**PCP2 – F6A14.6 protein in Arabidopsis thaliana**

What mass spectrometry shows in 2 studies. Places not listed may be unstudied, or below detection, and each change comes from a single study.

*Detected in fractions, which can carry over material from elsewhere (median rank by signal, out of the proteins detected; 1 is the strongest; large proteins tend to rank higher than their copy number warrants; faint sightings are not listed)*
  cell suspension culture, soluble fraction | #1600 of 6000 (1 study)

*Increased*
  imbibed (48 h) vs after-ripened seeds, monosomal fraction — seeds of Arabidopsis thaliana accession Col-0 — 8.8-fold (n=3)

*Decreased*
  Cvi-0 vs Col-0, imbibed seeds, monosomal fraction — seeds of Arabidopsis thaliana accession Cvi-0 vs seeds of Arabidopsis thaliana accession Col-0 — 5.8-fold (n=3)